Title: Clptm1 (Putative lipid scramblase CLPTM1) in Mus musculus (entries 1 to 181 of 362)

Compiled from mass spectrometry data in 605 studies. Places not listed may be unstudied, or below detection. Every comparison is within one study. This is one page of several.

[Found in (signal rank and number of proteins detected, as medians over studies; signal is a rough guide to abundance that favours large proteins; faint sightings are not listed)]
* colon epithelium (Mus musculus with Citrobacter rodentium): rank 580 of 6300 (1 study)
* KPK cells: rank 500 of 3700 (1 study)
* KP-1 cells: rank 520 of 3600 (1 study)
* MIN6 cells: rank 1100 of 8300 (1 study)
* J774A.1 cells (Mus musculus with Mycobacterium smegmatis): rank 260 of 430 (1 study)
* RIL-175 cells: rank 550 of 1900 (1 study)
* liver-recruited macrophages: rank 920 of 4600 (1 study)
* cancer-associated fibroblasts: rank 1000 of 5500 (1 study)
* brainstem: rank 1000 of 5000 (2 studies, 690 to 1400)
* tenocytes: rank 1200 of 6200 (1 study)
* colon epithelial cells: rank 1000 of 4700 (5 studies, 900 to 1200)
* lymph node fibroblastic reticular cells: rank 800 of 2800 (1 study)
* kidney glomerulus: rank 1400 of 8800 (1 study)
* MII oocytes: rank 1100 of 5200 (3 studies, 950 to 1300)
* J774A.1 cells: rank 900 of 3200 (2 studies, 290 to 1500)
* muscle satellite cells: rank 830 of 2700 (1 study)
* GT1-7 cells: rank 980 of 3700 (1 study)
* late 1-cell embryo: rank 1200 of 5200 (2 studies, 990 to 1400)
* Y1 cells: rank 1000 of 3400 (1 study)
* bone marrow inflammatory monocytes: rank 1400 of 6700 (1 study)
* dorsal root ganglion: rank 1600 of 7900 (3 studies, 1000 to 1800)
* forebrain excitatory neurons: rank 1200 of 4700 (1 study)
* ileum: rank 1100 of 3800 (2 studies, 1000 to 1200)
* intestinal epithelial cells: rank 1500 of 7300 (1 study)
* cultured microglia: rank 1500 of 7000 (1 study)
* mini-oocytes: rank 1400 of 6000 (1 study)
* full-grown oocytes: rank 1000 of 3200 (2 studies)
* cortical neurons: rank 1300 of 5200 (8 studies, middle half 920 to 1800)
* MH22a cells: rank 1500 of 6300 (1 study)
* gastric epithelial cells: rank 1200 of 4400 (1 study)
* primary myoblasts: rank 1300 of 5000 (2 studies, 1200 to 1400)
* gonadal white adipocytes: rank 1600 of 7600 (1 study)
* sciatic nerve: rank 1500 of 6700 (4 studies, 1100 to 3200)
* osteoclasts: rank 1100 of 3400 (1 study)
* embryo: rank 1400 of 5400 (2 studies, 1300 to 1500)
* spinal cord neural stem cells: rank 1400 of 5400 (1 study)
* small intestine epithelium: rank 1300 of 4200 (2 studies, 1100 to 1400)
* MPC3 cells: rank 990 of 2500 (1 study)
* IMG microglial cells: rank 1700 of 7700 (2 studies, 1400 to 2000)
* hepatoma cells: rank 1800 of 8600 (1 study)
* proximal colon: rank 1500 of 5900 (1 study)
* distal colon: rank 1600 of 6000 (1 study)
* astrocytes: rank 1700 of 6800 (2 studies, 1300 to 2000)
* MEF cells: rank 1400 of 5100 (1 study)
* intestinal organoids: rank 1400 of 4600 (3 studies)
* cortical astrocytes: rank 1300 of 3900 (2 studies, 640 to 1900)
* cortical neurons (Mus musculus with West Nile virus): rank 1500 of 4800 (1 study)
* 1-cell embryo: rank 1000 of 2500 (1 study)
* granulosa cells: rank 1200 of 3200 (1 study)
* brain endothelial cells: rank 1400 of 4300 (5 studies, 910 to 1600)
* B16-F10 cells: rank 1800 of 7400 (1 study)
* alveolar type 2 cells: rank 1300 of 3700 (1 study)
* reticulocytes: rank 1100 of 2700 (1 study)
* hippocampal neurons: rank 1900 of 7300 (2 studies, 620 to 3100)
* fibroblasts: rank 1700 of 6400 (2 studies, 1600 to 1900)
* B16 cells: rank 1600 of 5600 (1 study)
* hypothalamus: rank 1700 of 6200 (6 studies, 900 to 2400)
* macrophages: rank 1600 of 5500 (2 studies, 1300 to 2000)
* late 2-cell embryo: rank 1600 of 5200 (2 studies, 1300 to 1900)
* cytotoxic T cells: rank 1800 of 6600 (5 studies, 1400 to 2600)
* hepatocytes: rank 1600 of 4900 (4 studies, 1000 to 1800)
* bone marrow-derived dendritic cells (Mus musculus with Murine coronavirus): rank 1100 of 2600 (1 study)
* pulmonary artery smooth muscle cells: rank 1100 of 2200 (1 study)
* mixed forebrain culture: rank 1300 of 3300 (1 study)
* activated CD4+ T cells: rank 1500 of 4600 (2 studies, 1200 to 1900)
* ventral tegmental area: rank 1300 of 3200 (1 study)
* spinal cord macrophages: rank 2100 of 8400 (1 study)
* oocytes: rank 1400 of 3600 (5 studies, 470 to 1600)
* pancreatic cancer organoids: rank 1600 of 5100 (1 study)
* glomeruli: rank 2300 of 9700 (1 study)
* bEnd.3 cells: rank 1700 of 5300 (2 studies, 1600 to 1800)
* cerebral cortex: rank 1900 of 6600 (9 studies, middle half 1700 to 2200)
* lung: rank 1900 of 6600 (11 studies, middle half 1600 to 3000)
* jejunum: rank 1800 of 5400 (3 studies, 1400 to 2700)
* activated B cells: rank 2100 of 7800 (2 studies, 2000 to 2200)
* circle of Willis: rank 1500 of 4000 (1 study)
* retina: rank 1600 of 4500 (10 studies, middle half 1400 to 2000)
* glomerulus: rank 1500 of 4100 (4 studies, 920 to 3000)
* cardiac outflow tract: rank 1900 of 6200 (1 study)
* neural retina: rank 1900 of 6200 (2 studies, 1600 to 2200)
* head: rank 1900 of 5800 (1 study)
* podocytes: rank 1800 of 5500 (2 studies, 1500 to 2100)
* Hoxb8-derived macrophages: rank 1700 of 5100 (2 studies, 1600 to 1900)
* preosteoclasts: rank 1800 of 5600 (1 study)
* cerebral microvessels: rank 1200 of 2300 (1 study)
* kidney: rank 1800 of 5200 (23 studies, middle half 1600 to 2200)
* tibialis anterior muscle: rank 1300 of 3000 (1 study)
* Neuro-2a cells: rank 1800 of 5200 (4 studies, 1200 to 2000)
* N9 microglia: rank 2000 of 6300 (1 study)
* cortex: rank 1900 of 5400 (2 studies, 1500 to 2200)
* NIH-3T3 cells: rank 1800 of 4900 (7 studies, 1500 to 2200)
* blastocyst: rank 1700 of 4400 (3 studies, 1000 to 3100)
* MutuDC cells: rank 2100 of 6400 (1 study)
* E0771 cells: rank 2000 of 6000 (1 study)
* embryonic fibroblasts: rank 1900 of 5500 (23 studies, middle half 1400 to 2300)
* bone marrow-derived macrophages: rank 1800 of 5100 (11 studies, middle half 1500 to 1900)
* oocytes and preimplantation embryos: rank 1300 of 2600 (1 study)
* AML12 cells: rank 1700 of 4100 (3 studies, 1500 to 1700)
* quadriceps muscle: rank 1700 of 4200 (2 studies, 1300 to 2000)
* bone marrow neutrophils: rank 1700 of 4100 (2 studies, 1400 to 2000)
* cortico-hippocampal neurons: rank 1600 of 3800 (1 study)
* testis: rank 2000 of 5500 (8 studies, middle half 1500 to 3000)
* skin fibroblasts: rank 1900 of 5400 (1 study)
* NCU10K cells: rank 1600 of 3600 (1 study)
* left atrium: rank 1900 of 5300 (2 studies, 1300 to 2600)
* spinal cord stem cell cultures: rank 1900 of 4900 (1 study)
* cortical cultures: rank 1800 of 4200 (1 study)
* sperm: rank 1800 of 4600 (2 studies, 1600 to 2100)
* neural stem cells: rank 1700 of 4000 (3 studies, 800 to 2700)
* right ventricle: rank 1900 of 4900 (3 studies, 1300 to 2500)
* C2C12 myotubes: rank 1700 of 3700 (4 studies, 420 to 1900)
* hematopoietic progenitor cells: rank 2200 of 6600 (1 study)
* BV-2 cells: rank 2200 of 6200 (3 studies, 1400 to 2400)
* embryo head: rank 2400 of 7400 (1 study)
* CT26 cells: rank 1300 of 2100 (1 study)
* glomerular endothelial cells: rank 1700 of 4000 (1 study)
* ovary: rank 2300 of 6900 (2 studies, 2200 to 2400)
* microglia: rank 2100 of 6000 (9 studies, middle half 1700 to 2400)
* brain: rank 2100 of 5800 (35 studies, middle half 1500 to 2900)
* left ventricle: rank 1900 of 4900 (4 studies, 1300 to 2300)
* pericytes: rank 2000 of 5000 (1 study)
* primary neurons: rank 2700 of 9200 (1 study)
* liver: rank 2000 of 5200 (70 studies, middle half 1500 to 2400)
* cardiomyocytes: rank 2100 of 5800 (2 studies, 1600 to 2600)
* spleen: rank 2400 of 7500 (9 studies, middle half 2200 to 3200)
* paw skin: rank 2300 of 6900 (2 studies, 1800 to 2900)
* cortical cultures (Mus musculus with Human alphaherpesvirus 1): rank 1800 of 4100 (1 study)
* bone marrow-derived dendritic cells: rank 1500 of 2900 (2 studies, 1200 to 1800)
* forebrain: rank 2400 of 7600 (1 study)
* kidney tubules: rank 2200 of 6100 (2 studies, 2100 to 2200)
* preCFU-E bone marrow progenitors: rank 1900 of 4400 (1 study)
* bone marrow monocytes: rank 1800 of 4100 (1 study)
* fetal liver HSPCs: rank 1700 of 3800 (1 study)
* muscle stem cells: rank 2200 of 5900 (2 studies, 1600 to 2800)
* right atrium: rank 2100 of 5500 (2 studies, 1200 to 3000)
* immortalized macrophages: rank 2000 of 4900 (1 study)
* lung tumor-derived cells: rank 1200 of 1800 (1 study)
* CLU177 cells: rank 1800 of 4100 (1 study)
* CGR8 cells: rank 2200 of 6000 (1 study)
* alveolar macrophages: rank 1800 of 4000 (1 study)
* bone marrow-derived macrophages (Mus musculus with Mycobacterium avium): rank 1300 of 2100 (1 study)
* pancreatic cancer cells: rank 2400 of 7100 (1 study)
* Th2 cells: rank 2500 of 7200 (2 studies, 1800 to 3100)
* intestine: rank 2500 of 7600 (3 studies, 2200 to 3000)
* 2-cell embryo: rank 1400 of 2200 (1 study)
* lineage-negative bone marrow cells: rank 1800 of 4000 (1 study)
* pancreatic islets: rank 2500 of 7200 (4 studies, 1400 to 3100)
* lung fibroblasts: rank 2500 of 7100 (1 study)
* subcutaneous adipose tissue: rank 2700 of 8700 (1 study)
* striatum: rank 2200 of 5700 (7 studies, 1700 to 3100)
* kidney cortex: rank 1200 of 1800 (1 study)
* aorta: rank 2000 of 4800 (1 study)
* heart: rank 2000 of 4800 (18 studies, middle half 1800 to 2400)
* embryonic stem cells: rank 2100 of 5100 (22 studies, middle half 1800 to 2400)
* cecum: rank 1900 of 4200 (1 study)
* skeletal muscle fibers: rank 1300 of 1800 (1 study)
* blood progenitor cells: rank 2700 of 8300 (1 study)
* blood myeloid cells: rank 2300 of 6000 (1 study)
* peritoneal mast cells: rank 2100 of 4700 (1 study)
* CD8+ T cells: rank 2400 of 6700 (12 studies, middle half 2100 to 3000)
* liver endothelial cells: rank 1900 of 4100 (1 study)
* hippocampus: rank 2100 of 4800 (33 studies, middle half 1800 to 2600)
* immortalized bone marrow-derived macrophages: rank 2300 of 5600 (2 studies, 2000 to 2500)
* small intestine: rank 2400 of 6000 (2 studies, 1300 to 3400)
* lung neutrophils: rank 2000 of 4200 (1 study)
* gastrocnemius muscle: rank 1900 of 3800 (4 studies, 1200 to 2200)
* skeletal muscle: rank 1900 of 3800 (9 studies, middle half 1800 to 2200)
* CD4+ T cells: rank 2600 of 7100 (5 studies, 2200 to 4300)
* C2C12 cells: rank 2400 of 6100 (2 studies, 2300 to 2500)
* peritoneal macrophages: rank 2500 of 6800 (1 study)
* prefrontal cortex: rank 2300 of 5600 (4 studies, 2100 to 2600)
* spinal cord: rank 2300 of 5300 (2 studies, 1400 to 3100)
* brown adipose tissue: rank 2100 of 4700 (8 studies, middle half 1300 to 2400)
* pancreas: rank 2600 of 7000 (3 studies, 1900 to 3700)
* epididymal white adipose tissue: rank 2400 of 6200 (3 studies, 1700 to 3000)
* calvarial osteoblasts: rank 2200 of 4800 (1 study)
* posterior presomitic mesoderm: rank 2700 of 7400 (1 study)
* adipose tissue: rank 2500 of 6500 (1 study)
* Paneth cells: rank 2100 of 4600 (1 study)
* lung tumor: rank 2200 of 5000 (2 studies, 2100 to 2400)
* pancreatic epithelial cells: rank 2300 of 5400 (1 study)